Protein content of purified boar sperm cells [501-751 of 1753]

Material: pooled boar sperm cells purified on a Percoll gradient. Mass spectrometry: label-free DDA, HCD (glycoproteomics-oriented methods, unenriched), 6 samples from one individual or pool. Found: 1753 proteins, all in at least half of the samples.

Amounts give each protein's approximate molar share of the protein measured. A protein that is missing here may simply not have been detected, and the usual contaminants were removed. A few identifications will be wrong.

NDUFS7 (Complex I-20kD): 120 ppm; ACSBG2 (Acyl-CoA synthetase bubblegum family member 2): 120 ppm; RAB5A (Ras-related protein Rab-5A): 120 ppm; HSPA12A (Heat shock protein family A (Hsp70) member 12A): 120 ppm; DPP4 (Dipeptidyl peptidase 4): 120 ppm; HHIP (Hedgehog interacting protein): 120 ppm; PRSS55 (Peptidase S1 domain-containing protein): 120 ppm; F1SRS1 (Peptidase S1 domain-containing protein): 120 ppm; CFL1 (Cofilin-1): 120 ppm; ACADVL (Acyl-CoA dehydrogenase very long chain): 120 ppm; ACLY (ATP-citrate synthase): 120 ppm; HSP90AB1 (HATPase_c domain-containing protein): 120 ppm.
STX7 (Syntaxin 7): 120 ppm; A0A5G2R9D8 (DHC_N1 domain-containing protein): 120 ppm; FAM71D (Family with sequence similarity 71 member D): 110 ppm; STX2 (Syntaxin 2): 110 ppm; IDH2 (Isocitrate dehydrogenase [NADP], mitochondrial): 110 ppm; PLBD1 (Phospholipase B-like): 110 ppm; DUSP21 (Protein-tyrosine-phosphatase): 110 ppm; DNPEP (Aspartyl aminopeptidase): 110 ppm; CD63 (Tetraspanin): 110 ppm; TSSK4 (Testis specific serine kinase 4): 110 ppm; TBC1D21 (TBC1 domain family member 21): 110 ppm; PPP1CA (Serine/threonine-protein phosphatase): 110 ppm.
SEPTIN7 (Septin): 110 ppm; CFAP161 (Cilia and flagella associated protein 161): 110 ppm; SLC2A5 (Fructose transporter): 110 ppm; IQCF1 (Uncharacterized protein): 110 ppm; RMDN1 (Regulator of microtubule dynamics 1): 110 ppm; A0A5G2R2G3 (Uncharacterized protein): 110 ppm; A0A287BJG7 (Uncharacterized protein): 110 ppm; LOC110256483 (Carbonyl reductase (NADPH)): 110 ppm; MIIP (Migration and invasion inhibitory protein): 110 ppm; LOC100738684 (Malignant T-cell-amplified sequence): 100 ppm; GCSH (Glycine cleavage system H protein): 100 ppm; F1S7I1 (Beta-defensin): 100 ppm, found in 5 of 6.
UCHL3 (Ubiquitin carboxyl-terminal hydrolase): 100 ppm; ATP6V1B2 (Vacuolar proton pump subunit B): 100 ppm; FAM71F2 (Family with sequence similarity 71 member F2): 100 ppm; LOC100624062 (Tetratricopeptide repeat domain 39D): 100 ppm; PRKCQ (Protein kinase C): 100 ppm; MUC1 (Mucin 1, cell surface associated): 100 ppm; ABHD10 (Abhydrolase domain containing 10, depalmitoylase): 100 ppm; BSG (Basigin): 100 ppm; PPP2R1A (Serine/threonine-protein phosphatase 2A 65 kDa regulatory subunit A alpha isoform): 100 ppm; TEX29 (Testis expressed 29): 100 ppm; PGM1 (Phosphoglucomutase 1): 100 ppm; PRSS8 (Serine protease 8): 100 ppm.
RIBC1 (RIB43A domain with coiled-coils 1): 100 ppm; CST3 (Cystatin C): 100 ppm; SEPTIN10 (Septin): 100 ppm; HSPA8 (Uncharacterized protein): 100 ppm; INPP1 (Inositol polyphosphate 1-phosphatase isoform X1): 100 ppm; B2M (Beta-2-microglobulin): 99 ppm; GSTK1 (Glutathione S-transferase kappa): 99 ppm; IST1 (IST1 homolog): 99 ppm; CYB5R3 (NADH-cytochrome b5 reductase 3): 98 ppm; PSMC5 (26S proteasome regulatory subunit 8): 97 ppm; DHRS1 (Dehydrogenase/reductase 1): 97 ppm, found in 3 of 6; RALB (Small monomeric GTPase): 97 ppm.
GHITM (Growth hormone-inducible transmembrane protein): 97 ppm, found in 5 of 6; DPP7 (Dipeptidyl peptidase 7): 97 ppm; C15H2orf88 (Small membrane A-kinase anchor protein): 96 ppm; CRYZ (Quinone oxidoreductase): 95 ppm; CLPP (ATP-dependent Clp protease proteolytic subunit): 95 ppm; DNAJA4 (Uncharacterized protein): 94 ppm; KLHL10 (Kelch like family member 10): 94 ppm; NDUFC2 (NADH dehydrogenase [ubiquinone] 1 subunit C2): 93 ppm; ARG2 (Arginase): 92 ppm; ELOC (Elongin-C): 92 ppm; NDUFB2 (Complex I-AGGG): 91 ppm; C6H1orf158 (Chromosome 6 C1orf158 homolog): 91 ppm.
FH (Fumarate hydratase, mitochondrial): 91 ppm; SPATA48 (Spermatogenesis associated 48): 91 ppm; UQCR10 (Complex III subunit 9): 90 ppm; DNAI1 (Uncharacterized protein): 90 ppm; TXNRD1 (Thioredoxin-disulfide reductase): 90 ppm; UBE2D2 (Ubiquitin-conjugating enzyme E2 D2): 89 ppm; PTPA (Serine/threonine-protein phosphatase 2A activator): 89 ppm; AK7 (Nucleoside-diphosphate kinase): 88 ppm; C3H2orf16 (Chromosome 3 C2orf16 homolog): 88 ppm; CXHXorf66 (Chromosome X CXorf66 homolog): 87 ppm; GDI1 (Rab GDP dissociation inhibitor): 87 ppm; HPRT1 (Hypoxanthine-guanine phosphoribosyltransferase): 87 ppm.
SLC25A5 (ADP/ATP translocase): 87 ppm, found in 5 of 6; DBI (Acyl-CoA-binding protein): 87 ppm; SEPTIN4 (Septin 4): 87 ppm; ACADSB (Acyl-CoA dehydrogenase short/branched chain): 86 ppm; AUH (AU RNA binding methylglutaconyl-CoA hydratase): 86 ppm; NEDD8 (Ubiquitin-like protein NEDD8): 85 ppm, found in 5 of 6; CSNK2A2 (Casein kinase 2 alpha 2): 85 ppm; FAM3B (FAM3 metabolism regulating signaling molecule B): 85 ppm; NDUFB9 (Complex I-B22): 84 ppm; CAT (Catalase): 84 ppm, found in 5 of 6; NDUFA11 (Complex I-B14.7): 83 ppm; MROH2B (Maestro heat like repeat family member 2B): 83 ppm.
MSMB (Beta-microseminoprotein): 83 ppm; NAXE (NAD(P)H-hydrate epimerase): 82 ppm; GAS8 (Dynein regulatory complex subunit 4): 82 ppm; SLC25A10 (Solute carrier family 25 member 10): 82 ppm; SMPDL3B (Sphingomyelin phosphodiesterase acid like 3B): 82 ppm; DNAJC5B (DnaJ homolog subfamily C member 5B): 82 ppm; ODAD3 (Coiled-coil domain containing 151): 82 ppm; RNASE10 (Inactive ribonuclease-like protein 10): 81 ppm; AMY2 (Alpha-amylase): 81 ppm; BRI3BP (BRI3 binding protein): 80 ppm; TUBA1A (Tubulin alpha-1A chain): 80 ppm; GSTA1 (Glutathione transferase): 80 ppm.
PGP (Phosphoglycolate phosphatase): 80 ppm; FUCA1 (Alpha-L-fucosidase): 80 ppm; DNAI2 (Dynein axonemal intermediate chain 2): 79 ppm; AK8 (Nucleoside-diphosphate kinase): 79 ppm; CLMN (Calmin): 78 ppm; TEX26 (Uncharacterized protein): 78 ppm; ACAD9 (Acyl-CoA dehydrogenase family member 9): 78 ppm; STXBP2 (Syntaxin-binding protein 2): 78 ppm; COX6A1 (Cytochrome c oxidase subunit): 77 ppm; AP2S1 (AP complex subunit sigma): 77 ppm, found in 5 of 6; DHRS4 (Dehydrogenase/reductase SDR family member 4): 77 ppm, found in 5 of 6; SEPTIN12 (Septin): 75 ppm.
ALMS1 (ALMS1 centrosome and basal body associated protein): 75 ppm; TMEM38B (Transmembrane protein 38B): 75 ppm; PPP2CA (Serine/threonine-protein phosphatase 2A catalytic subunit alpha isoform): 75 ppm; PITPNA (Phosphatidylinositol transfer protein alpha): 75 ppm; PLBD2 (Phospholipase B-like): 75 ppm; ACOT4 (Uncharacterized protein): 75 ppm; PSMC2 (26S proteasome AAA-ATPase subunit RPT1): 74 ppm; EZR (Ezrin): 74 ppm; ALDH4A1 (Multifunctional fusion protein): 74 ppm; SERPINB1 (Leukocyte elastase inhibitor): 74 ppm; GSK3A ([Tau protein] kinase): 74 ppm; PR39 (Antibacterial protein PR-39): 74 ppm.
LRRC18 (Leucine rich repeat containing 18): 74 ppm; NDUFB7 (Complex I-B18): 74 ppm; CSE1L (Chromosome segregation 1-like protein): 74 ppm; C18H7orf31 (Chromosome 18 C7orf31 homolog): 74 ppm; PROCA1 (Protein PROCA1 isoform X1): 74 ppm; CUL3 (Cullin 3): 74 ppm; CCDC183 (Uncharacterized protein): 74 ppm; NUTF2 (Nuclear transport factor 2): 73 ppm; PSMC3 (AAA domain-containing protein): 73 ppm; CABCOCO1 (Ciliary associated calcium binding coiled-coil 1): 73 ppm; IDI1 (Isopentenyl-diphosphate Delta-isomerase): 73 ppm; CFAP97D1 (CFAP97 domain containing 1): 73 ppm.
RBX1 (E3 ubiquitin-protein ligase RBX1): 72 ppm, found in 5 of 6; HSD17B8 (Estradiol 17-beta-dehydrogenase 8): 72 ppm; C1H9orf135 (Chromosome 1 C9orf135 homolog): 71 ppm; LOC102167522 (Uncharacterized protein): 71 ppm; HMGCL (Hydroxymethylglutaryl-CoA lyase): 70 ppm; SRI (Sorcin): 70 ppm; NDUFS8 (Complex I-23kD): 70 ppm; DMAC2L (ATP synthase subunit s, mitochondrial): 69 ppm; ARL8B (Uncharacterized protein): 69 ppm; CLYBL (Citramalyl-CoA lyase): 69 ppm; THY1 (Thy-1 antigen): 69 ppm; RIBC2 (RIB43A domain with coiled-coils 2): 69 ppm.
PUS7 (EF-hand domain-containing protein): 68 ppm; C2orf74 (Chromosome 2 open reading frame 74): 68 ppm; VAT1 (Synaptic vesicle membrane protein VAT-1 homolog): 68 ppm; AK2 (Adenylate kinase 2, mitochondrial): 68 ppm; SDHC (Succinate dehydrogenase cytochrome b560 subunit, mitochondrial): 67 ppm; LOC100738931 (Uncharacterized protein): 67 ppm; C17H20orf85 (Chromosome 17 C20orf85 homolog): 67 ppm; C1H6orf163 (Chromosome 1 C6orf163 homolog): 67 ppm; FAM3C (Protein FAM3C): 67 ppm; CCT8L2 (Uncharacterized protein): 66 ppm; HSDL2 (Hydroxysteroid dehydrogenase like 2): 66 ppm; ACOT13 (Acyl-CoA thioesterase 13): 66 ppm.
RHOA (Ras homolog family member A): 66 ppm; PRDX1 (Peroxiredoxin-1): 65 ppm; CMTM2 (CKLF like MARVEL transmembrane domain containing 2): 65 ppm; ELOB (Ubiquitin-like domain-containing protein): 65 ppm; GNB2 (G protein subunit beta 2): 65 ppm; ZBTB8A (Zinc finger and BTB domain containing 8A): 65 ppm; PSMD11 (Proteasome 26S subunit, non-ATPase 11): 64 ppm; CDC34 (Cell division cycle 34, ubiqiutin conjugating enzyme): 64 ppm; LOC102166000 (Uncharacterized protein): 64 ppm; RSPH14 (Radial spoke head 14 homolog): 64 ppm; LOC100154312 (Coiled-coil domain containing 116): 64 ppm; TXNDC17 (Thioredoxin domain-containing protein 17): 64 ppm.
TSBP1 (Testis expressed basic protein 1): 63 ppm; GK (Glycerol kinase): 63 ppm; YWHAB (Tyrosine 3-monooxygenase/tryptophan 5-monooxygenase activation protein beta): 63 ppm; C16H5orf49 (Chromosome 16 C5orf49 homolog): 63 ppm; GDE1 (Glycerophosphodiester phosphodiesterase 1): 63 ppm; FAM183A (Family with sequence similarity 183 member A): 62 ppm; TEX51 (Uncharacterized protein): 62 ppm; TKFC (Triokinase/FMN cyclase): 62 ppm; CUTC (Copper homeostasis protein cutC homolog): 62 ppm; UROD (Uroporphyrinogen decarboxylase): 62 ppm; PRSS37 (Putative inactive serine protease 37): 61 ppm; GATD3A (Uncharacterized protein): 61 ppm.
ATP6V1FNB (Sperm microtubule inner protein 1): 61 ppm; CD82 (Tetraspanin): 61 ppm; IARS2 (Isoleucyl-tRNA synthetase): 60 ppm; OAT (Ornithine--oxo-acid aminotransferase): 60 ppm; PSMA7 (Proteasome subunit alpha type): 60 ppm; CNDP2 (Carnosine dipeptidase 2): 60 ppm; XPNPEP1 (X-prolyl aminopeptidase (Aminopeptidase P) 1, soluble): 59 ppm; LRRC23 (Leucine-rich repeat-containing protein 23 isoform a): 59 ppm; RETN (Resistin): 59 ppm; NUDT5 (Nudix hydrolase 5): 59 ppm; TMEM30A (Cell cycle control protein): 59 ppm; SPAG8 (Sperm associated antigen 8): 59 ppm.
SUCLG2 (Succinate--CoA ligase [GDP-forming] subunit beta, mitochondrial): 59 ppm; H1-4 (H1.4 linker histone, cluster member): 59 ppm; DKKL1 (Dickkopf like acrosomal protein 1): 59 ppm; PPP1R7 (Uncharacterized protein): 59 ppm; FAM71E1 (Family with sequence similarity 71 member E1): 59 ppm; SLC25A20 (Mitochondrial carnitine/acylcarnitine carrier protein): 58 ppm; A0A480JMX8 (Serine protease 48): 58 ppm; CFAP52 (Cilia- and flagella-associated protein 52): 58 ppm; RARRES1 (Retinoic acid receptor responder 1): 58 ppm; LZTFL1 (Leucine zipper transcription factor-like protein 1): 57 ppm; ACADL (Long-chain specific acyl-CoA dehydrogenase, mitochondrial): 57 ppm; PLCD4 (Phosphoinositide phospholipase C): 57 ppm.
PSMC6 (Proteasome 26S subunit, ATPase 6): 57 ppm; STOM (Stomatin): 57 ppm; ALDH7A1 (Aldehyde dehydrogenase 7 family member A1): 57 ppm; UBQLNL (Ubiquilin like): 57 ppm; BPIFA3 (BPI fold containing family A member 3): 57 ppm; CCDC173 (Coiled-coil domain containing 173): 56 ppm; DCTN3 (Dynactin subunit 3): 56 ppm, found in 5 of 6; IQCD (Dynein regulatory complex protein 10): 56 ppm; C4orf45 (Chromosome 4 open reading frame 45): 56 ppm; USP7 (Ubiquitin carboxyl-terminal hydrolase 7): 56 ppm; C4H1orf189 (Chromosome 4 C1orf189 homolog): 55 ppm; DPY30 (Dpy-30 histone methyltransferase complex regulatory subunit): 55 ppm.
ATP5IF1 (ATPase inhibitor, mitochondrial): 55 ppm; DNAJC5G (J domain-containing protein): 55 ppm; DSTN (Destrin): 55 ppm; HSPA5 (78 kDa glucose-regulated protein): 55 ppm; LPP (Uncharacterized protein): 54 ppm; C1H9orf116 (Chromosome 1 C9orf116 homolog): 54 ppm; ARMC3 (Armadillo repeat containing 3): 54 ppm; CPOX (Coproporphyrinogen oxidase): 54 ppm; LYZL6 (Lysozyme like 6): 54 ppm; A0A286ZK41 (Ig-like domain-containing protein): 54 ppm, found in 5 of 6; RP2 (Protein XRP2): 53 ppm; VAPB (Vesicle-associated membrane protein-associated protein B): 53 ppm.
TMEM225 (Transmembrane protein 225): 53 ppm, found in 5 of 6; TEX50 (Testis expressed 50): 53 ppm; TEX35 (Testis expressed 35): 53 ppm; EIF6 (Eukaryotic translation initiation factor 6): 53 ppm; DCTN2 (Dynactin subunit 2): 52 ppm; DNAL4 (Dynein light chain): 52 ppm; CFAP126 (Cilia- and flagella-associated protein 126): 52 ppm; GSTT4 (Glutathione transferase): 52 ppm; PSMD9 (26S proteasome non-ATPase regulatory subunit 9): 52 ppm; CDC37 (Hsp90 chaperone protein kinase-targeting subunit): 51 ppm; ART3 (NAD(P)(+)--arginine ADP-ribosyltransferase): 51 ppm.